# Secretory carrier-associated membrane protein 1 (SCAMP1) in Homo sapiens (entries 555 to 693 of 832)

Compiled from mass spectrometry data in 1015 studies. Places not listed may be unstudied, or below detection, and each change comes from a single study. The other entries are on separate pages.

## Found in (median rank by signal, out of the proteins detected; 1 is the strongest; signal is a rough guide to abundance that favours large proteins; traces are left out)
trophoblast stem cells  rank 3200 of 5200 (2 studies, 2900 to 3600)
Ewing sarcoma xenograft tumors (Homo sapiens with Mus musculus)  rank 3300 of 5600 (1 study)
BEAS-2B cells  rank 3200 of 5100 (2 studies, 1000 to 5400)
stem cell-derived islets  rank 3100 of 4700 (1 study)
melanoma  rank 3900 of 7400 (2 studies, 3500 to 4200)
myocardium  rank 3500 of 6000 (1 study)
OV81.2 cells  rank 3800 of 7200 (1 study)
KM12C cells  rank 3700 of 6800 (1 study)
intestinal epithelial cell monolayers  rank 3400 of 5500 (1 study)
hepatocytes  rank 3100 of 4800 (2 studies, 3100 to 3200)
CD34+ hematopoietic stem/progenitor cells  rank 3800 of 7000 (1 study)
COR-L24 cells  rank 4200 of 8500 (1 study)
tonsil  rank 3300 of 5000 (1 study)
metastatic pancreatic ductal adenocarcinoma tumor  rank 3900 of 7000 (1 study)
stem cell-derived cerebral organoids  rank 3500 of 5600 (1 study)
HaCaT cells  rank 4000 of 7500 (4 studies, 1400 to 4300)
lung microvascular endothelial cells  rank 3200 of 4600 (1 study)
Huh7 cells (Homo sapiens with SARS coronavirus)  rank 3800 of 6500 (1 study)
gingival fibroblasts (Homo sapiens with Human alphaherpesvirus 1)  rank 3400 of 5200 (1 study)
A549 cells (Homo sapiens with Human adenovirus C serotype 5)  rank 3600 of 5600 (1 study)
anterior lens capsule  rank 3600 of 5500 (1 study)
HUVEC-CS cells  rank 3700 of 5900 (1 study)
KURAMOCHI cells  rank 3400 of 5100 (1 study)
UM-UC-3 cells  rank 3500 of 5200 (1 study)
A375R cells  rank 3700 of 5600 (1 study)
THP-1 macrophages (Homo sapiens with Vaccinia virus)  rank 4200 of 7200 (1 study)
medulloblastoma tumor  rank 4500 of 8300 (1 study)
NCI-H660 cells  rank 4800 of 9500 (1 study)
NCI-H1568 cells  rank 4200 of 7200 (1 study)
fibroblasts (Homo sapiens with Murine respirovirus)  rank 4200 of 7300 (1 study)
tumor pericytes  rank 3700 of 5600 (1 study)
memory T cells  rank 3700 of 5500 (1 study)
embryoid bodies  rank 4300 of 7200 (1 study)
colon cancer cells  rank 3900 of 6100 (1 study)
aortic smooth muscle cells  rank 3700 of 5300 (1 study)
pancreatic stroma  rank 3700 of 5300 (1 study)
foreskin fibroblasts  rank 4300 of 7200 (1 study)
cancer cell lines  rank 4200 of 6900 (2 studies, 3600 to 4900)
exocrine pancreas parenchyma  rank 3900 of 5900 (1 study)
lentoid bodies  rank 4900 of 8700 (1 study)
TIG-3 cells  rank 4300 of 6700 (1 study)
HaCaT cells (Homo sapiens with Human alphaherpesvirus 1)  rank 4200 of 6600 (1 study)
HFFF-TERT fibroblasts (Homo sapiens with Human betaherpesvirus 5)  rank 4100 of 6200 (1 study)
LM2 cells  rank 4600 of 7400 (1 study)
MEL202 R625G-DEG cells  rank 4800 of 7900 (1 study)
SNU-423 cells  rank 4400 of 6600 (1 study)
SK-MEL-2 cells  rank 4400 of 6600 (1 study)
CD8+ CAR-T cells  rank 4400 of 6400 (1 study)
Hep3B2.1-7 cells  rank 4600 of 6600 (1 study)
LS1034 cells  rank 5100 of 7900 (1 study)

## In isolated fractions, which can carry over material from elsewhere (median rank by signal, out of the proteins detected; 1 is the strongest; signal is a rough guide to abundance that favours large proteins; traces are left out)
neuroblastoma xenograft, plasma membrane  rank 87 of 4300 (1 study)
IMR-5 cells, plasma membrane  rank 100 of 4500 (1 study)
rhabdomyosarcoma cells, membranes  rank 120 of 4500 (1 study)
caudate nucleus, extracellular vesicles  rank 56 of 840 (1 study)
SH-SY5Y cells, plasma membrane  rank 140 of 4600 (1 study)
SK-N-BE(2)-C cells, plasma membrane  rank 170 of 4900 (1 study)
ARPE-19 cells, late endosomes  rank 120 of 2400 (1 study)
hippocampus, extracellular vesicles  rank 79 of 870 (1 study)
NBL-S cells, plasma membrane  rank 200 of 4800 (1 study)
prefrontal cortex, extracellular vesicles  rank 86 of 820 (1 study)
OVCAR-8 cells, cell surface  rank 130 of 1300 (1 study)
myoblasts, membranes  rank 210 of 3000 (1 study)
SK-N-AS cells, plasma membrane  rank 260 of 4400 (1 study)
NLF cells, plasma membrane  rank 270 of 4300 (1 study)
ARPE-19 cells, early endosomes  rank 240 of 2600 (1 study)
MRC-5 cells, membranes  rank 250 of 2800 (1 study)
NGP cells, plasma membrane  rank 360 of 5500 (1 study)
retinal pigment epithelium, mitochondria-enriched fraction  rank 320 of 4100 (1 study)
P493-6 cells, membranes  rank 300 of 2700 (1 study)
NB-EBC1 cells, plasma membrane  rank 420 of 5000 (1 study)
N/TERT keratinocytes, cell surface  rank 330 of 2800 (1 study)
lung adenocarcinoma cell lines, membranes  rank 290 of 2200 (1 study)
Kelly cells, plasma membrane  rank 400 of 3400 (1 study)
cerebral cortex, synaptosomes  rank 200 of 840 (1 study)
SHEP21N cells, membranes  rank 420 of 3200 (1 study)
SH-SY5Y cells, extracellular neuromelanin-like granules  rank 320 of 1900 (1 study)
iPSC-derived motor neurons, synaptosomes  rank 450 of 3300 (1 study)
HEK293T cells, extracellular vesicles  rank 400 of 2300 (4 studies, 220 to 910)
HEK293T cells, lysosomes  rank 530 of 2700 (1 study)
A549 cells, early endosomes (Homo sapiens with Influenza A virus)  rank 880 of 7400 (1 study)
MDA-MB-231 cells, membranes  rank 680 of 4300 (1 study)
BEAS-2B cells, nucleus  rank 620 of 3600 (1 study)
HCT116 cells, membranes  rank 680 of 3800 (1 study)
retina, lysis buffer extract  rank 760 of 4400 (1 study)
LAPC-4 cells, extracellular vesicles  rank 860 of 5600 (1 study)
HEK293F cells, microsomes  rank 710 of 3500 (1 study)
glioblastoma cells, mitochondria-associated membranes  rank 1100 of 7500 (1 study)
A549 cells, late endosomes (Homo sapiens with Influenza A virus)  rank 1100 of 7200 (1 study)
hippocampus, RIPA buffer extract  rank 820 of 4200 (1 study)
AMO-1 cells, cell surface  rank 750 of 3400 (1 study)
hippocampus, lysis buffer extract  rank 880 of 4300 (1 study)
retina, RIPA buffer extract  rank 970 of 4600 (1 study)
K562 cells, lysosomes  rank 890 of 3700 (1 study)
LNCaP cells, extracellular vesicles  rank 920 of 3800 (1 study)
MOLM-14 cells, extracellular vesicles  rank 800 of 2800 (1 study)
PNT2 cells, membranes  rank 880 of 3000 (1 study)
HEK293T cells, REEP5-positive ER membrane vesicles  rank 1100 of 3700 (1 study)
Jurkat cells, extracellular vesicles  rank 1100 of 3600 (1 study)
metastatic melanoma tissue, extracellular vesicles  rank 1400 of 6000 (1 study)
HEK293 cells, soluble fraction  rank 1200 of 4200 (1 study)
HEK293F cells, cytoplasm  rank 1500 of 5700 (1 study)
angular gyrus, sarkosyl-insoluble fraction  rank 1800 of 7500 (1 study)
HEK293T cells, microsomes  rank 1700 of 6400 (1 study)
engineered vascular tissue, soluble extract  rank 2300 of 8100 (1 study)

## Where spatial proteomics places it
endoplasmic reticulum (UniProt gives Golgi and recycling endosome membrane)  MRC-5 cells, fibroblasts
Golgi apparatus, including endosome and lysosome  HCC827 cells, MCF7 cells, NCI-H322 cells, U251 cells

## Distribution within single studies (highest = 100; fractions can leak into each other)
pleura cancer cell lines 100, central nervous system cancer cell lines 78, prostate cancer cell lines 73, biliary tract cancer cell lines 72, down to haematopoietic and lymphoid cancer cell lines 33
hCMEC/D3 cells plasma membrane 100, HBMEC/ciB cells plasma membrane 78, hCMEC/D3 cells crude membranes 76, HBMEC/ciB cells crude membranes 47
BT-549 cells 100, LCC2 cells 90, MCF7 cells 80, HCC1187 cells 77, down to HCC1937 cells 47
T47D cells 100, MCF7 cells 84, HCC1419 cells 64, CAL-51 cells 58, down to SUM149PT cells 31
SUM185PE cells 100, HCC2157 cells 77, BT-549 cells 74, MDA-MB-231 cells 58, down to HCC1937 cells 45
Kupffer cells 100, hepatic stellate cells 94, liver sinusoidal endothelial cells 47, hepatocytes 16
TOM-1 cells cell surface 100, SUP-B15 cells cell surface 81
MM1 cells 100, ME-1 cells 86, PLB-985 cells 86, Kasumi-1 cells 81, down to HEL92.1.7 cells 30
SK-MEL-1 cells 100, SH-4 cells 89, A375 cells 65, RPMI-7951 cells 63, down to G-361 cells 40
TT cells 100, SU.86.86 cells 33, KYSE-270 cells 26, COR-L24 cells 26
fractions of trophectoderm stem cells: nanovesicles 100, whole 46
SK-N-AS cells 100, Jurkat cells 63, HEK293T cells 49, CAL-33 cells 42
SNU-387 cells 100, SNU-182 cells 86, HLE cells 79, HLF cells 55, down to HuH-6 cells 22
MCF7 cells 100, NCI-H2030 cells 66, SK-MEL-147 cells 58, A431 cells 58, down to K562 cells 35
HPAC cells 100, MIA PaCa-2 cells 91, Panc 10.05 cells 79, PANC-1 cells 71, down to SW1990 cells 46
LNCaP cells 100, GAMG cells 92, MCF7 cells 60, RKO cells 50, down to HepG2 cells 7
SNU-387 cells 100, SNU-182 cells 87, HLE cells 80, HLF cells 56, down to Huh-6 cells 22
GIN28 cells membranes 100, GIN8 cells membranes 85, astrocytes membranes 56, GIN31 cells membranes 32
SK-OV-3 cells 100, IGROV1 cells 67, OVSAHO cells 47, NIH:OVCAR-3 cells 46, down to JHOC-5 cells 23
fractions of neural stem cells: nucleus 100, whole 58, cytosol 48
NOMO-1 cells 100, K562 cells 40, MOLM-16 cells 36
BT-549 cells 100, MCF10A cells 42, MDA-MB-231 cells 38
fractions of HEK293T cells: REEP5-positive ER membrane vesicles 100, microsomes 85, whole 22
fractions of HEK293T cells: microsomes 100, SEC61b-positive ER membrane vesicles 93, whole 29
fractions of MDA-MB-231 cells: small extracellular vesicles 100, large extracellular vesicles 71, blebbisomes 67, motile vesicles 37

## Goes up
human 1BR3-hTERT immortalized fibroblasts; 6 Gy irradiation (48 h) vs untreated, in PBRM1 knockout cells: 1.4-fold (n=2)
human 22Rv1 prostate cancer cells vs human RWPE-1 benign prostate epithelial cells; 22Rv1 prostate cancer cells vs benign RWPE-1 cells, both in MEM: 2-fold (n=3)
migrasomes purified from human 786-O renal carcinoma cells; ITM2B knockdown vs control: 1.5-fold (n=3)
human A549 lung adenocarcinoma cells pre-treated with interferon alpha; RTCB knockout vs non-targeting control, both pre-treated with interferon alpha: 1.9-fold (n=4)
extracellular vesicles isolated from human amniotic fluid; term vs second trimester gestation: 1.8-fold (n=6)
human BT-549 breast cancer cells vs human MCF-10A breast epithelial cells; BT-549 triple-negative breast cancer cells vs non-tumorigenic MCF-10A cells: 2.4-fold (n=9)
human cerebral organoids derived from stem cells; day 70 vs day 0 of differentiation: 1.4-fold (n=4)
human cerebral organoids derived from stem cells; day 120 vs day 0 of differentiation: 1.4-fold (n=4)